Protein content of low-grade non-invasive (pTa, G1) human urothelial bladder tumours (rows 1–311 of 1556)

Fresh-frozen tumour tissue was taken at surgery from patients with low-grade, non-invasive papillary urothelial carcinoma of the bladder (stage pTa, grade 1). Tissue was lysed in strong detergent, digested with trypsin and measured by label-free data-independent LC-MS/MS with ion mobility. Urothelial carcinoma arises from the epithelial lining of the bladder, and pTa tumours have not yet invaded beyond it.

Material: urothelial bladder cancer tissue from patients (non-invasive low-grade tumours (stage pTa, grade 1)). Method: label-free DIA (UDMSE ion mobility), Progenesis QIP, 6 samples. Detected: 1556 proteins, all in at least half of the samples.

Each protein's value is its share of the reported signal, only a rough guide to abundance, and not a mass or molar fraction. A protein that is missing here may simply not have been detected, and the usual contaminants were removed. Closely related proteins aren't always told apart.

  ALB [P02768] | 6.2%
  KRT7 [P08729] | 2.8%
  CLTC [Q00610] | 1.5%
  PKM [P14618] | 1.3%
  KRT8 [P05787] | 1.1%
  KRT19/KRT37 [P08727] | 1%
  HSP90B1 [P14625] | 1%
  MYH9 [P35579] | 0.96%
  H2AC11/H2AC7/H2AC12/… [P0C0S8] | 0.88%
  VIM [P08670] | 0.79%
  TF [P02787] | 0.78%
  COL6A1 [P12109] | 0.67%
  YWHAZ [P63104] | 0.65%
  C3 [P01024] | 0.61%
  LMNA [P02545] | 0.61%
  H4C1 [P62805] | 0.59%
  MYH11 [P35749] | 0.55%
  DHRS2 [Q13268] | 0.54%
  KRT18 [P05783] | 0.52%
  TPI1 [P60174] | 0.52%
  PFN1 [P07737] | 0.5%
  COL1A2 [P08123] | 0.5%
  VCL [P18206] | 0.48%
  COL6A2 [P12110] | 0.47%
  GAPDH [P04406] | 0.46%
  HSPD1 [P10809] | 0.45%
  ALDOA [P04075] | 0.44%
  ACTN4 [O43707] | 0.41%
  SCCPDH [Q8NBX0] | 0.4%
  IGHG1 [P01857] | 0.4%
  ATP5F1A [P25705] | 0.4%
  PGK1 [P00558] | 0.4%
  NUMA1 [Q14980] | 0.39%
  COL3A1 [P02461] | 0.39%
  HSPA5/UTS2 [P11021] | 0.39%
  HSPA8 [P11142] | 0.39%
  FGG [P02679] | 0.38%
  PDIA3 [P30101] | 0.36%
  DLST [P36957] | 0.36%
  EEF1A1P5/EEF1A1 [Q5VTE0] | 0.36%
  GSTP1 [P09211] | 0.34%
  P4HB [P07237] | 0.34%
  CAP1 [Q01518] | 0.34%
  FGA [P02671] | 0.34%
  CAPG [P40121] | 0.33%
  MDH2 [P40926] | 0.33%
  VCP [P55072] | 0.33%
  EZR [P15311] | 0.32%
  UGDH [O60701] | 0.32%
  SOD1 [P00441] | 0.31%
  RPN1 [P04843] | 0.31%
  HLA-A/HLA-H [P04439] | 0.31%
  CROCC [Q5TZA2] | 0.3%
  FGB [P02675] | 0.3%
  PHB1 [P35232] | 0.3%
  MYH10 [P35580] | 0.29%
  GANAB [Q14697] | 0.29%
  UBA1 [P22314] | 0.29%
  ENO1 [P06733] | 0.28%
  EEF2 [P13639] | 0.28%
  HNRNPU [Q00839] | 0.28%
  PSMA1 [P25786] | 0.28%
  HDGF [P51858] | 0.28%
  COL1A1 [P02452] | 0.28%
  CA2 [P00918] | 0.28%
  CBR1 [P16152] | 0.27%
  HNRNPL [P14866] | 0.27%
  FABP5/FABP5P3 [Q01469] | 0.27%
  A2M [P01023] | 0.27%
  HSPA9 [P38646] | 0.26%
  HSPB1 [P04792] | 0.26%
  PRDX1 [Q06830] | 0.26%
  APOA4 [P06727] | 0.26%
  MYH14 [Q7Z406] | 0.25%
  TUBB1 [Q9H4B7] | 0.25%
  TPM4 [P67936] | 0.25%
  DES [P17661] | 0.25%
  TINAGL1 [Q9GZM7] | 0.24%
  STIP1 [P31948] | 0.24%
  CNDP2 [Q96KP4] | 0.24%
  SERPINA1 [P01009] | 0.24%
  FAM204A [Q9H8W3] | 0.23%
  HSP90AA1 [P07900] | 0.23%
  PGAM1 [P18669] | 0.23%
  WDR1 [O75083] | 0.23%
  IGKC [P01834] | 0.23%
  DNM1L [O00429] | 0.23%
  RPS3A [P61247] | 0.22%
  CTNNA1 [P35221] | 0.22%
  IQGAP1 [P46940] | 0.22%
  TKT [P29401] | 0.22%
  HNRNPA1 [P09651] | 0.22%
  RPL3 [P39023] | 0.21%
  NEFM [P07197] | 0.21%
  CALR [P27797] | 0.21%
  HNRNPA2B1 [P22626] | 0.21%
  CORO1A [P31146] | 0.21%
  F2 [P00734] | 0.21%
  ASXL3 [Q9C0F0] | 0.21%
  GPI [P06744] | 0.2%
  IDH1 [O75874] | 0.2%
  SFPQ [P23246] | 0.2%
  TGFBI [Q15582] | 0.2%
  RRM2 [P31350] | 0.2%
  GSN [P06396] | 0.19%
  PRDX2 [P32119] | 0.19%
  GNA13 [Q14344] | 0.19%
  MYOF [Q9NZM1] | 0.19%
  GOT2 [P00505] | 0.19%
  KRT20 [P35900] | 0.19%
  ATP5F1B [P06576] | 0.19%
  CTSD [P07339] | 0.19%
  MSN [P26038] | 0.19%
  XRCC6 [P12956] | 0.19%
  HNRNPK [P61978] | 0.18%
  CYCS [P99999] | 0.18%
  HNRNPD [Q14103] | 0.18%
  PPP2R1A [P30153] | 0.18%
  GPNMB [Q14956] | 0.18%
  LGMN [Q99538] | 0.18%
  AP2M1 [Q96CW1] | 0.18%
  SULT1A1/SULT1A2 [P50225] | 0.18%
  PIWIL4 [Q7Z3Z4] | 0.18%
  SERPINH1 [P50454] | 0.18%
  SERPINB5 [P36952] | 0.18%
  TGM2 [P21980] | 0.17%
  COL4A2 [P08572] | 0.17%
  LDHB [P07195] | 0.17%
  ANXA6 [P08133] | 0.17%
  RBMX [P38159] | 0.17%
  ECHS1 [P30084] | 0.17%
  TALDO1 [P37837] | 0.17%
  LMNB2 [Q03252] | 0.17%
  PTRHD1 [Q6GMV3] | 0.17%
  PEBP1 [P30086] | 0.17%
  DCN [P07585] | 0.17%
  YBX1 [P67809] | 0.17%
  GSTK1 [Q9Y2Q3] | 0.17%
  CAT [P04040] | 0.16%
  HPGD [P15428] | 0.16%
  BASP1 [P80723] | 0.16%
  PPIB [P23284] | 0.16%
  HSP90AA5P [Q58FG0] | 0.16%
  FBLN1 [P23142] | 0.16%
  TUFM [P49411] | 0.16%
  ANXA5 [P08758] | 0.16%
  ETHE1 [O95571] | 0.16%
  HADH [Q16836] | 0.16%
  PPA2 [Q9H2U2] | 0.16%
  MRTO4 [Q9UKD2] | 0.16%
  GDI2 [P50395] | 0.16%
  CCT5 [P48643] | 0.16%
  FABP4 [P15090] | 0.15%
  ATP6V1B2 [P21281] | 0.15%
  EIF3B [P55884] | 0.15%
  LDHA [P00338] | 0.15%
  H2BC1 [Q96A08] | 0.15%
  ADAM10 [O14672] | 0.15%
  ACTN1 [P12814] | 0.15%
  BZW1 [Q7L1Q6] | 0.15%
  HNRNPM [P52272] | 0.15%
  HBB [P68871] | 0.15%
  PLG/PLGLA [P00747] | 0.15%
  CRYZ [Q08257] | 0.15%
  COL14A1 [Q05707] | 0.15%
  VTN [P04004] | 0.14%
  RAN [P62826] | 0.14%
  AKR1C4 [P17516] | 0.14%
  PGM2 [Q96G03] | 0.14%
  HNRNPC [P07910] | 0.14%
  ACTA2/ACTG2 [P62736] | 0.14%
  CAPN1 [P07384] | 0.14%
  SCEL/TMEM263 [O95171] | 0.14%
  INA [Q16352] | 0.14%
  POF1B [Q8WVV4] | 0.14%
  IGHA1 [P01876] | 0.14%
  GSR [P00390] | 0.14%
  RAB3C [Q96E17] | 0.14%
  CLTCL1 [P53675] | 0.14%
  HMGCS2/HMGCS1 [P54868] | 0.14%
  C5 [P01031] | 0.14%
  ZNFX1 [Q9P2E3] | 0.14%
  ITSN2 [Q9NZM3] | 0.14%
  THBS1 [P07996] | 0.14%
  SLC14A1 [Q13336] | 0.14%
  EEF1G [P26641] | 0.13%
  NCL [P19338] | 0.13%
  CDC42/RHOJ [P60953] | 0.13%
  RACK1 [P63244] | 0.13%
  RNF150 [Q9ULK6] | 0.13%
  C7 [P10643] | 0.13%
  CANX [P27824] | 0.13%
  WWP1 [Q9H0M0] | 0.13%
  TXNDC17 [Q9BRA2] | 0.13%
  NIBAN2 [Q96TA1] | 0.13%
  CAPNS1 [P04632] | 0.13%
  PDIA4 [P13667] | 0.13%
  LAMC1 [P11047] | 0.13%
  RPS3 [P23396] | 0.13%
  LMNB1 [P20700] | 0.13%
  EML2 [O95834] | 0.13%
  ARPC4 [P59998] | 0.13%
  ARHGDIB [P52566] | 0.12%
  VDAC1 [P21796] | 0.12%
  LCP1 [P13796] | 0.12%
  XRCC5 [P13010] | 0.12%
  PGM1 [P36871] | 0.12%
  IGHM [P01871] | 0.12%
  RPS18 [P62269] | 0.12%
  TCP1 [P17987] | 0.12%
  APOH [P02749] | 0.12%
  CP [P00450] | 0.12%
  CAMK2G [Q13555] | 0.12%
  PURB [Q96QR8] | 0.12%
  FDXR [P22570] | 0.12%
  MAPRE1 [Q15691] | 0.12%
  WARS1 [P23381] | 0.12%
  ATIC [P31939] | 0.12%
  ACTR3 [P61158] | 0.12%
  AKR1A1 [P14550] | 0.12%
  FBP1 [P09467] | 0.12%
  MATR3 [P43243] | 0.11%
  COPA [P53621] | 0.11%
  CCT7 [Q99832] | 0.11%
  PDCD6IP [Q8WUM4] | 0.11%
  IGHG4 [P01861] | 0.11%
  NEFL [P07196] | 0.11%
  HBA1/HBZ [P69905] | 0.11%
  STAT1 [P42224] | 0.11%
  PPA1 [Q15181] | 0.11%
  ACADVL [P49748] | 0.11%
  RPS4X/RPS4Y1 [P62701] | 0.11%
  PPIA [P62937] | 0.11%
  ANXA2 [P07355] | 0.11%
  TAGLN2 [P37802] | 0.11%
  CKB [P12277] | 0.11%
  PRDX3 [P30048] | 0.11%
  CNTNAP4 [Q9C0A0] | 0.11%
  MACROH2A1 [O75367] | 0.11%
  SSR4 [P51571] | 0.11%
  HPX [P02790] | 0.11%
  IGFBP3 [P17936] | 0.1%
  DHX9 [Q08211] | 0.1%
  PSPC1 [Q8WXF1] | 0.1%
  PTMA [P06454] | 0.1%
  BRPF1 [P55201] | 0.1%
  PA2G4 [Q9UQ80] | 0.1%
  FERMT3 [Q86UX7] | 0.1%
  FSCN1 [Q16658] | 0.1%
  MNDA [P41218] | 0.099%
  AMBP [P02760] | 0.099%
  ATP6V1A [P38606] | 0.099%
  RPS9 [P46781] | 0.099%
  MVP [Q14764] | 0.099%
  RPS16 [P62249] | 0.098%
  CTNND1 [O60716] | 0.098%
  PRKCSH [P14314] | 0.098%
  IGHG2 [P01859] | 0.097%
  CCT2 [P78371] | 0.097%
  ZNF721 [Q8TF20] | 0.096%
  LAMB2 [P55268] | 0.096%
  CFL1 [P23528] | 0.095%
  CCT3 [P49368] | 0.094%
  KPNB1 [Q14974] | 0.094%
  PDIA6 [Q15084] | 0.094%
  HNRNPDL [O14979] | 0.093%
  BHMT [Q93088] | 0.093%
  RPL7 [P18124] | 0.093%
  LUM [P51884] | 0.091%
  S100A9 [P06702] | 0.091%
  PRDX5 [P30044] | 0.09%
  RPS20 [P60866] | 0.09%
  POR [P16435] | 0.09%
  PYGL [P06737] | 0.089%
  ANXA4 [P09525] | 0.089%
  LGALS1 [P09382] | 0.089%
  RPL7A [P62424] | 0.088%
  ACTR2 [P61160] | 0.088%
  LGALS3BP [Q08380] | 0.088%
  LAMB1 [P07942] | 0.087%
  YWHAH [Q04917] | 0.087%
  OLA1 [Q9NTK5] | 0.087%
  TNC [P24821] | 0.087%
  APMAP [Q9HDC9] | 0.087%
  PSMB3 [P49720] | 0.086%
  SEPTIN7 [Q16181] | 0.086%
  CFH [P08603] | 0.086%
  ACTN2 [P35609] | 0.085%
  LAMA4 [Q16363] | 0.085%
  HYOU1 [Q9Y4L1] | 0.084%
  HNRNPR [O43390] | 0.084%
  PARK7 [Q99497] | 0.083%
  PSMB9 [P28065] | 0.083%
  MROH5 [Q6ZUA9] | 0.083%
  RPS8 [P62241] | 0.083%
  IFI16 [Q16666] | 0.083%
  PHGDH [O43175] | 0.083%
  SUMO3/SUMO2/SUMO4 [P55854] | 0.083%
  HSD17B4 [P51659] | 0.082%
  ANXA1 [P04083] | 0.082%
  PPP2CA/PPP2CB [P67775] | 0.082%
  OGDH [Q02218] | 0.082%
  ALDH4A1 [P30038] | 0.082%
  PRDX6 [P30041] | 0.081%
  HBE1 [P02100] | 0.081%
  ANXA10 [Q9UJ72] | 0.08%
  ASAH1 [Q13510] | 0.08%
  YWHAE [P62258] | 0.08%
  SND1 [Q7KZF4] | 0.08%
  CCT4 [P50991] | 0.08%
  HSP90AB1 [P08238] | 0.08%

Keratins 7, 8, 18 and 19, typical of urothelium and simple epithelia, rank near the top alongside glycolytic enzymes such as pyruvate kinase, GAPDH and aldolase A. Albumin, serotransferrin, fibrinogen chains, complement C3 and immunoglobulin reflect blood retained in the tissue, while collagens I, III and VI and smooth-muscle myosin (MYH11) come from the stroma and bladder wall.